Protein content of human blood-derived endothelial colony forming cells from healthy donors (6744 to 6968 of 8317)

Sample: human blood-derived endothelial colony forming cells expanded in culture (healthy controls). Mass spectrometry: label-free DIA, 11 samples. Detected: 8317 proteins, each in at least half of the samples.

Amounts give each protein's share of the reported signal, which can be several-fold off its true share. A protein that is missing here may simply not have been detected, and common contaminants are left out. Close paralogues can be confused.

| Gene name | Name | Share (ppm) |
| --- | --- | --- |
| SLC7A6OS | Probable RNA polymerase II nuclear localization protein SLC7A6OS | 5.5 |
| PHF20L1 | PHD finger protein 20-like protein 1 | 5.5 |
| ZNF658 | Zinc finger protein 658 | 5.5 |
| MAGED4 | Melanoma-associated antigen D4 | 5.5 |
| FAM76B | Protein FAM76B | 5.5 |
| RGPD1/RGPD2 | RANBP2-like and GRIP domain-containing protein 1 | 5.5 |
| BBS2 | BBSome complex member BBS2 | 5.5 |
| ARRDC1 | Arrestin domain-containing protein 1 | 5.5 |
| TLL1 | Tolloid-like protein 1 | 5.5 |
| DNAJC12 | DnaJ homolog subfamily C member 12 | 5.5 |
| DXO | Decapping and exoribonuclease protein | 5.5 |
| KDM4B | Lysine-specific demethylase 4B | 5.5 |
| GPATCH11 | G patch domain-containing protein 11 | 5.5 |
| EXT1 | Exostosin-1 | 5.5 |
| THBS4/COMP | Thrombospondin-4 | 5.5 |
| ABRAXAS1 | BRCA1-A complex subunit Abraxas 1 | 5.5 |
| RMDN2 | Regulator of microtubule dynamics protein 2 | 5.5 |
| LARP1B | La-related protein 1B | 5.5 |
| NR3C1 | Glucocorticoid receptor | 5.5 |
| RCOR3 | REST corepressor 3 | 5.5 |
| PLPP6 | Polyisoprenoid diphosphate/phosphate phosphohydrolase PLPP6 | 5.5 |
| RIC1 | Guanine nucleotide exchange factor subunit RIC1 | 5.4 |
| MT1E | Metallothionein-1E | 5.4 |
| ZNF143 | Zinc finger protein 143 | 5.4 |
| UBE2J2 | Ubiquitin-conjugating enzyme E2 J2 | 5.4 |
| NDUFAF6 | NADH dehydrogenase (ubiquinone) complex I, assembly factor 6 | 5.4 |
| CHURC1 | Protein Churchill | 5.4 |
| PIGO | GPI ethanolamine phosphate transferase 3, catalytic subunit | 5.4 |
| CD274 | Programmed cell death 1 ligand 1 | 5.4 |
| PUS10 | tRNA pseudouridine synthase Pus10 | 5.4 |
| CTNNAL1 | Alpha-catulin | 5.4 |
| MACO1 | Macoilin | 5.4 |
| POU2F2/POU2F1 | POU domain, class 2, transcription factor 2 | 5.4 |
| NAF1 | H/ACA ribonucleoprotein complex non-core subunit NAF1 | 5.4 |
| HPS3 | BLOC-2 complex member HPS3 | 5.4 |
| SMIM8 | Small integral membrane protein 8 | 5.4 |
| ASB6 | Ankyrin repeat and SOCS box protein 6 | 5.4 |
| BLTP1 | Bridge-like lipid transfer protein family member 1 | 5.4 |
| BCL2L11 | Bcl-2-like protein 11 | 5.4 |
| KCTD5 | BTB/POZ domain-containing protein KCTD5 | 5.4 |
| KCTD10 | BTB/POZ domain-containing adapter for CUL3-mediated RhoA degradation protein 3 | 5.4 |
| SP1 | Transcription factor Sp1 | 5.4 |
| ENTPD5 | Nucleoside diphosphate phosphatase ENTPD5 | 5.4 |
| MVB12B | Multivesicular body subunit 12B | 5.4 |
| PLEKHA3 | Pleckstrin homology domain-containing family A member 3 | 5.4 |
| SFXN5 | Sideroflexin-5 | 5.4 |
| IL17RA | Interleukin-17 receptor A | 5.4 |
| KDM4A | Lysine-specific demethylase 4A | 5.4 |
| COQ8A | Atypical kinase COQ8A, mitochondrial | 5.4 |
| IGSF3 | Immunoglobulin superfamily member 3 | 5.4 |
| MIEF1 | Mitochondrial dynamics protein MIEF1 | 5.4 |
| TAF2 | Transcription initiation factor TFIID subunit 2 | 5.4 |
| UPRT | Uracil phosphoribosyltransferase homolog | 5.4 |
| CDK16 | Cyclin-dependent kinase 16 | 5.4 |
| NSMCE1 | Non-structural maintenance of chromosomes element 1 homolog | 5.4 |
| MKLN1 | Muskelin | 5.3 |
| GMEB1 | Glucocorticoid modulatory element-binding protein 1 | 5.3 |
| ISG20 | Interferon-stimulated gene 20 kDa protein | 5.3 |
| RBL2 | Retinoblastoma-like protein 2 | 5.3 |
| CNEP1R1 | Nuclear envelope phosphatase-regulatory subunit 1 | 5.3 |
| EP300 | Histone acetyltransferase p300 | 5.3 |
| FURIN | Furin | 5.3 |
| CARNMT1 | Carnosine N-methyltransferase | 5.3 |
| ZC3H12C | Probable ribonuclease ZC3H12C | 5.3 |
| DCAF1 | DDB1- and CUL4-associated factor 1 | 5.3 |
| PABIR1 | PPP2R1A-PPP2R2A-interacting phosphatase regulator 1 | 5.3 |
| SDCCAG8 | Serologically defined colon cancer antigen 8 | 5.3 |
| LDLR | Low-density lipoprotein receptor | 5.3 |
| NUBPL | Iron-sulfur cluster transfer protein NUBPL | 5.3 |
| SQLE | Squalene monooxygenase | 5.3 |
| FASTKD3 | FAST kinase domain-containing protein 3, mitochondrial | 5.3 |
| NARF | Nuclear prelamin A recognition factor | 5.3 |
| AKAP1 | A-kinase anchor protein 1, mitochondrial | 5.3 |
| ZDHHC21 | Palmitoyltransferase ZDHHC21 | 5.3 |
| OPHN1 | Oligophrenin-1 | 5.3 |
| AFAP1L2 | Actin filament-associated protein 1-like 2 | 5.3 |
| SCARA3 | Scavenger receptor class A member 3 | 5.3 |
| PLEKHJ1 | Pleckstrin homology domain-containing family J member 1 | 5.3 |
| EPB41L4A | Band 4.1-like protein 4A | 5.3 |
| ABCB6 | ATP-binding cassette sub-family B member 6 | 5.3 |
| PANX1 | Pannexin-1 | 5.3 |
| FADS2 | Acyl-CoA 6-desaturase | 5.3 |
| EVA1B | Protein eva-1 homolog B | 5.3 |
| SPATA33 | Spermatogenesis-associated protein 33 | 5.2 |
| OLFML3 | Olfactomedin-like protein 3 | 5.2 |
| DOLPP1 | Dolichyldiphosphatase 1 | 5.2 |
| PDK1 | [Pyruvate dehydrogenase (acetyl-transferring)] kinase isozyme 1, mitochondrial | 5.2 |
| PRR12 | Proline-rich protein 12 | 5.2 |
| DMTN | Dematin | 5.2 |
| BUD23 | 18S rRNA (guanine-N(7))-methyltransferase | 5.2 |
| SGSM3 | Small G protein signaling modulator 3 | 5.2 |
| ANKRD39 | Ankyrin repeat domain-containing protein 39 | 5.2 |
| INO80 | Chromatin-remodeling ATPase INO80 | 5.2 |
| CPNE8 | Copine-8 | 5.2 |
| UBR3 | E3 ubiquitin-protein ligase UBR3 | 5.2 |
| VSIR | V-type immunoglobulin domain-containing suppressor of T-cell activation | 5.2 |
| EPS8L2 | Epidermal growth factor receptor kinase substrate 8-like protein 2 | 5.2 |
| ITGA10 | Integrin alpha-10 | 5.2 |
| PLEKHM1 | Pleckstrin homology domain-containing family M member 1 | 5.2 |
| TSPYL1 | Testis-specific Y-encoded-like protein 1 | 5.2 |
| MCRS1 | Microspherule protein 1 | 5.2 |
| BLTP3A | Bridge-like lipid transfer protein family member 3A | 5.2 |
| TRPV4 | Transient receptor potential cation channel subfamily V member 4 | 5.2 |
| TAF8 | Transcription initiation factor TFIID subunit 8 | 5.2 |
| IFT88 | Intraflagellar transport protein 88 homolog | 5.2 |
| CUL9 | Cullin-9 | 5.2 |
| STK17A | Serine/threonine-protein kinase 17A | 5.2 |
| NSUN6 | tRNA (cytosine(72)-C(5))-methyltransferase NSUN6 | 5.1 |
| CEP131 | Centrosomal protein of 131 kDa | 5.1 |
| GHDC | GH3 domain-containing protein | 5.1 |
| SULF1 | Extracellular sulfatase Sulf-1 | 5.1 |
| ST6GALNAC4 | Alpha-N-acetyl-neuraminyl-2,3-beta-galactosyl-1,3-N-acetyl-galactosaminide alpha-2,6-sialyltransferase | 5.1 |
| MED7 | Mediator of RNA polymerase II transcription subunit 7 | 5.1 |
| RBPJ | Recombining binding protein suppressor of hairless | 5.1 |
| CHSY1 | Chondroitin sulfate synthase 1 | 5.1 |
| DGKE | Diacylglycerol kinase epsilon | 5.1 |
| TADA3 | Transcriptional adapter 3 | 5.1 |
| FKBPL | FK506-binding protein-like | 5.1 |
| EVI5L | EVI5-like protein | 5.1 |
| METTL2A | tRNA N(3)-cytidine methyltransferase METTL2A | 5.1 |
| SPNS2 | Sphingosine-1-phosphate transporter SPNS2 | 5.1 |
| TUBB8 | Tubulin beta-8 chain | 5.1 |
| TSKU | Tsukushi | 5.1 |
| IGSF8 | Immunoglobulin superfamily member 8 | 5.1 |
| PRRG1 | Transmembrane gamma-carboxyglutamic acid protein 1 | 5.1 |
| LIMS2 | LIM and senescent cell antigen-like-containing domain protein 2 | 5.1 |
| RGP1 | RAB6A-GEF complex partner protein 2 | 5.1 |
| SAT2 | Thialysine N-epsilon-acetyltransferase | 5.1 |
| RAPGEF6 | Rap guanine nucleotide exchange factor 6 | 5.1 |
| CABIN1 | Calcineurin-binding protein cabin-1 | 5.1 |
| AMMECR1L | AMMECR1-like protein | 5.1 |
| ALG10/ALG10B | Dol-P-Glc:Glc(2)Man(9)GlcNAc(2)-PP-Dol alpha-1,2-glucosyltransferase | 5 |
| USP33 | Ubiquitin carboxyl-terminal hydrolase 33 | 5 |
| ALKBH7 | Alpha-ketoglutarate-dependent dioxygenase alkB homolog 7, mitochondrial | 5 |
| ABL2 | Tyrosine-protein kinase ABL2 | 5 |
| GTPBP8 | GTP-binding protein 8 | 5 |
| MINDY2 | Ubiquitin carboxyl-terminal hydrolase MINDY-2 | 5 |
| STOML1 | Stomatin-like protein 1 | 5 |
| DGKQ | Diacylglycerol kinase theta | 5 |
| ATP9B | Probable phospholipid-transporting ATPase IIB | 5 |
| TRAPPC6A | Trafficking protein particle complex subunit 6A | 5 |
| MTURN | Maturin | 5 |
| KLHL3 | Kelch-like protein 3 | 5 |
| PLCL1 | Inactive phospholipase C-like protein 1 | 5 |
| CEP44 | Centrosomal protein of 44 kDa | 5 |
| ASAP3 | Arf-GAP with SH3 domain, ANK repeat and PH domain-containing protein 3 | 5 |
| SPINDOC | Spindlin interactor and repressor of chromatin-binding protein | 5 |
| ROR1 | Inactive tyrosine-protein kinase transmembrane receptor ROR1 | 5 |
| STYX | Serine/threonine/tyrosine-interacting protein | 5 |
| DMWD | Dystrophia myotonica WD repeat-containing protein | 5 |
| DDX59 | Probable ATP-dependent RNA helicase DDX59 | 5 |
| KLHDC4 | Kelch domain-containing protein 4 | 5 |
| SARM1 | NAD(+) hydrolase SARM1 | 5 |
| SENP1 | Sentrin-specific protease 1 | 5 |
| VSIG10 | V-set and immunoglobulin domain-containing protein 10 | 5 |
| FRMD4B | FERM domain-containing protein 4B | 5 |
| SUZ12 | Polycomb protein SUZ12 | 5 |
| ZBTB2 | Zinc finger and BTB domain-containing protein 2 | 5 |
| CASTOR1 | Cytosolic arginine sensor for mTORC1 subunit 1 | 5 |
| AEBP1 | Adipocyte enhancer-binding protein 1 | 5 |
| LENG1 | Leukocyte receptor cluster member 1 | 5 |
| POM121 | Nuclear envelope pore membrane protein POM 121 | 5 |
| CCDC9B | Coiled-coil domain-containing protein 9B | 5 |
| ILRUN | Protein ILRUN | 5 |
| HPS5 | BLOC-2 complex member HPS5 | 5 |
| ADAM23 | Disintegrin and metalloproteinase domain-containing protein 23 | 4.9 |
| ABITRAM | Protein Abitram | 4.9 |
| SIGIRR | Single Ig IL-1-related receptor | 4.9 |
| MID2 | Probable E3 ubiquitin-protein ligase MID2 | 4.9 |
| DNLZ | DNL-type zinc finger protein | 4.9 |
| ZNG1B/ZNG1A | Zinc-regulated GTPase metalloprotein activator 1B | 4.9 |
| LHFPL6 | LHFPL tetraspan subfamily member 6 protein | 4.9 |
| BRD9 | Bromodomain-containing protein 9 | 4.9 |
| CDK19 | Cyclin-dependent kinase 19 | 4.9 |
| DNAJB9 | DnaJ homolog subfamily B member 9 | 4.9 |
| SEMA3A | Semaphorin-3A | 4.9 |
| ABCG1 | ATP-binding cassette sub-family G member 1 | 4.9 |
| CUEDC2 | CUE domain-containing protein 2 | 4.9 |
| UBXN2A | UBX domain-containing protein 2A | 4.9 |
| SLC1A1 | Excitatory amino acid transporter 3 | 4.9 |
| MTG2 | Mitochondrial ribosome-associated GTPase 2 | 4.9 |
| LYRM1 | LYR motif-containing protein 1 | 4.9 |
| TAF12 | Transcription initiation factor TFIID subunit 12 | 4.9 |
| SFXN4 | Sideroflexin-4 | 4.9 |
| FAM53C | Protein FAM53C | 4.9 |
| SCYL3 | Protein-associating with the carboxyl-terminal domain of ezrin | 4.9 |
| PINX1 | PIN2/TERF1-interacting telomerase inhibitor 1 | 4.9 |
| ALKBH3 | Alpha-ketoglutarate-dependent dioxygenase alkB homolog 3 | 4.9 |
| INPP5A | Inositol polyphosphate-5-phosphatase A | 4.9 |
| USP27X/USP22 | Ubiquitin carboxyl-terminal hydrolase 27 | 4.9 |
| CCNT2 | Cyclin-T2 | 4.9 |
| CEP43 | Centrosomal protein 43 | 4.9 |
| CENPVL1/CENPVL2 | Centromere protein V-like protein 1 | 4.9 |
| DHX32 | Putative pre-mRNA-splicing factor ATP-dependent RNA helicase DHX32 | 4.9 |
| FASTKD1 | FAST kinase domain-containing protein 1, mitochondrial | 4.9 |
| RBMX2 | RNA-binding motif protein, X-linked 2 | 4.9 |
| NSMAF | Protein FAN | 4.9 |
| TRAF3IP2 | E3 ubiquitin ligase TRAF3IP2 | 4.9 |
| DHX33 | ATP-dependent RNA helicase DHX33 | 4.9 |
| TARS3 | Threonine--tRNA ligase 2, cytoplasmic | 4.9 |
| STIM2 | Stromal interaction molecule 2 | 4.9 |
| CDA | Cytidine deaminase | 4.9 |
| EDEM1 | ER degradation-enhancing alpha-mannosidase-like protein 1 | 4.9 |
| FOSL2 | Fos-related antigen 2 | 4.8 |
| IL4R | Interleukin-4 receptor subunit alpha | 4.8 |
| EIF4EBP2 | Eukaryotic translation initiation factor 4E-binding protein 2 | 4.8 |
| TMOD1 | Tropomodulin-1 | 4.8 |
| DNMT3A | DNA (cytosine-5)-methyltransferase 3A | 4.8 |
| MED22 | Mediator of RNA polymerase II transcription subunit 22 | 4.8 |
| SAP30L | Histone deacetylase complex subunit SAP30L | 4.8 |
| TRMT11 | tRNA (guanine(10)-N(2))-methyltransferase TRMT11 | 4.8 |
| SPECC1 | Cytospin-B | 4.8 |
| PTCD1 | Pentatricopeptide repeat-containing protein 1, mitochondrial | 4.8 |
| SLC38A1 | Sodium-coupled neutral amino acid symporter 1 | 4.8 |
| RIOX2 | Ribosomal oxygenase 2 | 4.8 |
| SGMS1 | Phosphatidylcholine:ceramide cholinephosphotransferase 1 | 4.8 |
| RPGR | X-linked retinitis pigmentosa GTPase regulator | 4.8 |
| TCF20 | Transcription factor 20 | 4.8 |
| DGUOK | Deoxyguanosine kinase, mitochondrial | 4.8 |
| JMY | Junction-mediating and -regulatory protein | 4.8 |
| ATN1 | Atrophin-1 | 4.8 |
| TNRC6C | Trinucleotide repeat-containing gene 6C protein | 4.8 |
| ZNF451 | E3 SUMO-protein ligase ZNF451 | 4.8 |
| JAK2 | Tyrosine-protein kinase JAK2 | 4.8 |
| UBE2C | Ubiquitin-conjugating enzyme E2 C | 4.8 |